Title: Dctn5 (Dynactin subunit 5) in Mus musculus

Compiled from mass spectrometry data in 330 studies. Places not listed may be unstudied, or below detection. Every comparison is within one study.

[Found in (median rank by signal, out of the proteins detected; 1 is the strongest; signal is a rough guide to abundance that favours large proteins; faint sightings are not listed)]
spinal cord stem cell cultures — rank 830 of 7700 (1 study)
nucleus pulposus — rank 1100 of 4300 (1 study)
dorsal root ganglion — rank 1600 of 8800 (2 studies, 1200 to 2100)
thoracic aorta — rank 1600 of 7900 (1 study)
primary neurons — rank 1800 of 9200 (1 study)
pluripotent stem cells — rank 1600 of 7000 (1 study)
lens fiber cells — rank 1000 of 2300 (1 study)
cultured microglia — rank 1800 of 7000 (1 study)
NCU10K cells — rank 1300 of 3600 (1 study)
intestinal epithelial cells — rank 2000 of 7300 (1 study)
tenocytes — rank 1900 of 6200 (1 study)
astrocytes — rank 2000 of 6800 (2 studies, 1900 to 2000)
reticulocytes — rank 1200 of 2500 (1 study)
spinal cord macrophages — rank 2400 of 8400 (1 study)
lung — rank 2400 of 8200 (6 studies, 2000 to 2700)
B16-F10 cells — rank 2300 of 7400 (1 study)
peripheral nerve — rank 1500 of 2900 (1 study)
IMG microglial cells — rank 2400 of 7700 (2 studies, 2100 to 2700)
sciatic nerve — rank 2200 of 6400 (5 studies, 1600 to 3000)
intestinal crypts — rank 1800 of 4100 (1 study)
striatum — rank 2300 of 6500 (5 studies, 1800 to 4800)
pancreatic islets — rank 2600 of 8400 (3 studies, 2300 to 4100)
peritoneal macrophages — rank 2300 of 6800 (1 study)
neocortex — rank 2000 of 5100 (1 study)
gastric epithelial cells — rank 1900 of 4400 (1 study)
nucleus accumbens — rank 2100 of 5400 (1 study)
spinal cord — rank 2200 of 5400 (2 studies, 1900 to 2400)
thalamus — rank 2800 of 8800 (1 study)
γδT17 cells — rank 2300 of 6100 (1 study)
paw skin — rank 2500 of 6900 (2 studies, 2300 to 2600)
skeletal muscle — rank 2000 of 4600 (3 studies, 1100 to 2300)
blood basophils — rank 1800 of 3700 (1 study)
ventral tegmental area — rank 1700 of 3200 (1 study)
visceral adipose tissue — rank 2400 of 6300 (2 studies, 1500 to 3400)
cerebellum — rank 2500 of 6600 (5 studies, 1500 to 3100)
retina — rank 2100 of 4600 (8 studies, middle half 1900 to 2600)
kidney glomerulus — rank 2900 of 8800 (1 study)
lens — rank 1700 of 3100 (2 studies, 1600 to 1800)
stomach — rank 2800 of 8000 (2 studies, 2500 to 3100)
brain — rank 2400 of 5800 (27 studies, middle half 2000 to 3100)
cerebral cortex — rank 2600 of 6700 (8 studies, middle half 2400 to 3200)
mIMCD-3 cells — rank 2300 of 5100 (2 studies, 1600 to 2900)
subcutaneous adipose tissue — rank 2500 of 6200 (2 studies, 1600 to 3500)
alveolar macrophages — rank 2000 of 4000 (1 study)
microglia — rank 2600 of 6600 (6 studies, 2300 to 4000)
glomerulus — rank 2600 of 6200 (4 studies, 770 to 3000)
corpus callosum — rank 2400 of 5100 (2 studies, 2100 to 2600)
cortical neurons — rank 2500 of 5800 (6 studies, 1300 to 2900)
spleen — rank 3000 of 8100 (5 studies, 2400 to 3200)
Neuro-2a cells — rank 2900 of 7200 (2 studies, 2600 to 3200)
primary myoblasts — rank 2700 of 6000 (1 study)
bone marrow-derived macrophages — rank 2700 of 6300 (6 studies, 2400 to 4100)
colon — rank 3400 of 9400 (2 studies, 2400 to 4300)
round spermatids — rank 2700 of 6100 (2 studies, 2500 to 3000)
splenic red pulp macrophages — rank 2800 of 6400 (1 study)
podocytes — rank 3000 of 7400 (1 study)
natural killer cells — rank 2400 of 4600 (1 study)
embryonic fibroblasts — rank 2900 of 6700 (15 studies, middle half 2400 to 3300)
mixed forebrain culture — rank 2000 of 3300 (1 study)
brain endothelial cells — rank 2700 of 5800 (2 studies, 2400 to 2900)
CD4+ T cells — rank 2900 of 6600 (6 studies, 2300 to 3500)
heart — rank 2500 of 4900 (7 studies, 1900 to 3000)
cortex — rank 2700 of 5400 (2 studies, 2600 to 2700)
calvarial osteoblasts — rank 2500 of 4800 (1 study)
hippocampus — rank 2600 of 5000 (25 studies, middle half 2100 to 3000)
C2C12 cells — rank 2800 of 6100 (2 studies, 2700 to 2900)
neuroblastoma tumor — rank 3300 of 8200 (2 studies, 2200 to 4400)
immortalized bone marrow-derived macrophages — rank 2000 of 3000 (1 study)
leukemia stem cells — rank 2900 of 6100 (2 studies, 2300 to 3400)
brown adipose tissue — rank 3100 of 7000 (2 studies, 2500 to 3700)
cortico-hippocampal neurons — rank 2300 of 4000 (1 study)
hypothalamus — rank 3000 of 6300 (3 studies, 3000 to 3100)
preosteoclasts — rank 2800 of 5600 (1 study)
jejunum — rank 3300 of 7600 (2 studies, 2000 to 4600)
heart left ventricle — rank 2700 of 5000 (3 studies, 2200 to 3400)
embryonic stem cells — rank 3000 of 5900 (14 studies, middle half 2500 to 3900)
bEnd.3 cells — rank 2800 of 5300 (2 studies, 2500 to 3100)
ML-1 cells — rank 3200 of 7000 (1 study)
glomeruli — rank 3800 of 9700 (1 study)
Hoxb8-derived macrophages — rank 2800 of 5100 (2 studies, 1800 to 3800)
oocytes — rank 2700 of 4700 (2 studies, 2400 to 2900)
preCFU-E bone marrow progenitors — rank 2600 of 4400 (1 study)
cardiomyocytes — rank 3000 of 5800 (2 studies, 2700 to 3300)
prefrontal cortex — rank 3000 of 5600 (4 studies, 2200 to 4200)
embryonic cerebral cortex — rank 3100 of 6200 (2 studies, 2800 to 3400)
small intestine — rank 3300 of 6900 (1 study)
muscle stem cells — rank 3100 of 5900 (2 studies, 3000 to 3200)
NSC-34 cells — rank 3200 of 6300 (1 study)
macrophages — rank 3000 of 5500 (2 studies, 2800 to 3200)
pancreas — rank 3500 of 7400 (2 studies, 3400 to 3600)
kidney — rank 3300 of 6600 (11 studies, middle half 2500 to 3500)
right atrium — rank 3000 of 5500 (2 studies, 2400 to 3700)
cortical astrocytes — rank 3300 of 6500 (1 study)
neural retina — rank 3200 of 6200 (2 studies, 1800 to 4700)
testis — rank 3500 of 7200 (5 studies, 2900 to 4700)
cardiac outflow tract — rank 3300 of 6200 (1 study)
kidney tubules — rank 3200 of 6100 (2 studies, 2400 to 4100)
dentate gyrus — rank 2900 of 4700 (1 study)
BV-2 cells — rank 3500 of 7100 (2 studies, 2900 to 4200)
liver sinusoidal endothelial cells — rank 3400 of 6500 (1 study)
full-grown oocytes — rank 2700 of 4200 (1 study)
circle of Willis — rank 2700 of 4000 (1 study)
B16 cells — rank 3200 of 5600 (1 study)
thymus — rank 3800 of 7900 (2 studies, 3500 to 4100)
left atrium — rank 3100 of 5300 (2 studies, 2600 to 3600)
cecum — rank 2800 of 4200 (1 study)
NIH-3T3 cells — rank 3500 of 6800 (3 studies, 3300 to 4700)
preMegE bone marrow progenitors — rank 2800 of 4200 (1 study)
T cells — rank 3700 of 7400 (1 study)
mini-oocytes — rank 3400 of 6000 (1 study)
colon epithelium (Mus musculus with Citrobacter rodentium) — rank 3500 of 6300 (1 study)
gastruloids — rank 3300 of 5500 (1 study)
peritoneal mast cells — rank 3100 of 4700 (1 study)
pancreatic cancer organoids — rank 3200 of 5100 (1 study)
hippocampal neurons — rank 3900 of 7300 (2 studies, 3600 to 4200)
subcutaneous white adipose tissue — rank 3800 of 6900 (2 studies, 2900 to 4700)
CD8+ T cells — rank 3800 of 6900 (6 studies, 2000 to 4300)
lung tumor — rank 3400 of 5500 (1 study)
colon epithelial cells — rank 3800 of 6800 (1 study)
skin fibroblasts — rank 3400 of 5400 (1 study)
pericytes — rank 3300 of 5000 (1 study)
epididymal white adipose tissue — rank 3200 of 4800 (3 studies, 2200 to 3900)
cytotoxic T cells — rank 3700 of 6300 (4 studies, 3100 to 4300)
embryo — rank 3600 of 5700 (1 study)
liver — rank 3900 of 6900 (18 studies, middle half 3200 to 4200)
lung fibroblasts — rank 4000 of 7100 (1 study)
intestine — rank 4200 of 7800 (2 studies, 3100 to 5300)
forebrain — rank 4100 of 7600 (1 study)
MEF cells — rank 3400 of 5100 (1 study)
blood progenitor cells — rank 4400 of 8300 (1 study)
ovary — rank 4000 of 6900 (2 studies, 3700 to 4400)
hematopoietic progenitor cells — rank 4000 of 6600 (1 study)
cancer-associated fibroblasts — rank 3700 of 5500 (1 study)
MutuDC cells — rank 4000 of 6400 (1 study)
bone marrow inflammatory monocytes — rank 4100 of 6700 (1 study)
head — rank 3800 of 5800 (1 study)
N9 microglia — rank 4000 of 6300 (1 study)
blood myeloid cells — rank 3900 of 6000 (1 study)
activated B cells — rank 4600 of 7800 (2 studies)
mast cells — rank 4200 of 6600 (1 study)
diaphragm — rank 4100 of 6100 (1 study)
spermatogonia — rank 4500 of 7300 (1 study)
Th2 cells — rank 4500 of 7100 (1 study)
spermatocytes — rank 4600 of 7000 (1 study)
somites — rank 4800 of 7500 (1 study)
pancreatic cancer cells — rank 4800 of 7100 (1 study)
lymph node T cells — rank 4800 of 7000 (1 study)
B cells — rank 4800 of 7000 (2 studies, 4500 to 5200)
MIN6 cells — rank 5300 of 8300 (1 study)
posterior presomitic mesoderm — rank 5000 of 7400 (1 study)
anterior presomitic mesoderm — rank 5200 of 7500 (1 study)
fibroblasts — rank 5400 of 7900 (1 study)

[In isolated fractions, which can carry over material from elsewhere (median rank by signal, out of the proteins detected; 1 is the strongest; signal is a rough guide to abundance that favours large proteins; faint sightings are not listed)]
cortical neuron neurites, neurites — rank 800 of 4500 (1 study)
cortical neuron soma, soma — rank 920 of 5800 (1 study)
heart left ventricle, soluble fraction — rank 1300 of 5500 (1 study)
hippocampus, cytosol — rank 1900 of 7800 (1 study)
cerebral cortex, cytosol — rank 2100 of 8200 (1 study)

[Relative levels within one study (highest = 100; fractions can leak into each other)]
cultured microglia 100, microglia 60, BV-2 cells 40
brain 100, kidney 50, liver 36
dorsal spinal cord 100, dorsal root ganglion 65, paw skin 46, sciatic nerve 37

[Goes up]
mouse embryonic stem cell-derived gastruloids; 120 h vs 0 h: 1.5-fold (n=3)
heart tissue of mice; heterozygous Chchd10 mutant knock-in vs wild type: 1.7-fold (n=4)
hearts of adult C57BL/6J mice; Alpk3 W1538X mutant (control AAV9) vs wild type: 1.5-fold (n=5)
immortalized bone-marrow-derived macrophages from mice; Pam3CSK4 priming then transfected Kdo2-lipid A vs untreated: quantified only in Primed + Kdo2 (n=3)
immortalized bone-marrow-derived macrophages from mice; Pam3CSK4 priming then transfected lipid IVa vs untreated: quantified only in Primed + IVa (n=3)
livers of adult female mice after 24 h fasting; hepatocyte Tsc1 knockout with RagA GTP vs wild type: 1.5-fold (n=4)
cultured primary mouse mast cells; IL-4 vs untreated: 1.5-fold (n=4)
cultured primary mouse mast cells; IgE and IL-4 vs untreated: 2-fold (n=4)
cultured primary mouse mast cells; IgE, IL-4 and IL-33 vs untreated: 1.7-fold (n=4)
neocortex lysate of CD-1 mice; E15.5 vs E14: 1.9-fold (n=3)
outer nuclear layer of retinas from 2.5-month-old mice; rod-specific Vhl knockout vs control: 1.6-fold (n=6)
right ventricle of mice; Pkp2 conditional knockout vs control: 1.4-fold (n=5)

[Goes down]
brain of mice; spike protein vs PBS, both after traumatic brain injury: 1.9-fold (n=5)
EpCAM+ colonic epithelial cells sorted from distal colon of C57BL/6 mice; wild-type C. rodentium-attached cells (6 dpi) vs uninfected: 1.3-fold (n=3)
EpCAM+ colonic epithelial cells sorted from distal colon of C57BL/6 mice; CRM12 C. rodentium-attached cells (6 dpi) vs uninfected: 1.3-fold (n=3)
cultured mouse cells with mutant ZNG1 vs cultured mouse cells with wild-type ZNG1; ZNG1 mutant vs wild type, both with Beng50: 3-fold (n=4)
synaptic membrane fraction from striatum of mice; glutamatergic neuron-specific Fbxo7 knockout vs wild type: 1.9-fold (n=3)

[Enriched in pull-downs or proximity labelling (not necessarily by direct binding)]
streptavidin pull-downs of biotinylated proteins from cultured mouse embryonic cortical neurons; Myc-BirA*-TRIM9 deltaRING pull-down vs Myc-BirA* alone: 2.8-fold (n=2)
streptavidin pull-downs of biotinylated proteins from cultured mouse embryonic cortical neurons; Myc-BirA*-TRIM67 deltaRING pull-down vs Myc-BirA* alone: 2.6-fold (n=2)

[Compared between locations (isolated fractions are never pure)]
Mus musculus; dorsal spinal cord vs dorsal root ganglia: 1.6-fold higher (n=6)
Mus musculus; kidney vs brain: 2-fold lower (n=2)
Mus musculus nuclear extract; kidney vs liver, ZT4: quantified only in Kidney ZT4 (n=3)
Mus musculus nuclear extract; kidney vs liver, ZT10: 3.2-fold higher (n=3)
Mus musculus; liver vs brain: 1.7-fold lower (n=2)
Mus musculus; liver vs brain: 2.8-fold lower (n=2)
Mus musculus nuclear extract; lung vs liver, ZT10: 4.6-fold higher (n=3)
mouse neural stem cells; nucleus vs cytosol: 1.6-fold lower (n=4)